Cavia porcellus Aa_trans domain-containing protein (SLC38A10)

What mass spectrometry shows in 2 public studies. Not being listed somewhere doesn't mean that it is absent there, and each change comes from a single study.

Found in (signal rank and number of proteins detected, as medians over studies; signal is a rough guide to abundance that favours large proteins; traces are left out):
- sclera: no. 910 of 6100 (1 study)
- choroid: no. 3300 of 6700 (1 study)

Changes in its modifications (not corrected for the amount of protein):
- S886 phosphorylation (XP_013002613.1): aortic constriction plus isoproterenol heart failure vs sham control [left ventricle free wall of guinea pig hearts]: 1.6× higher (n=4)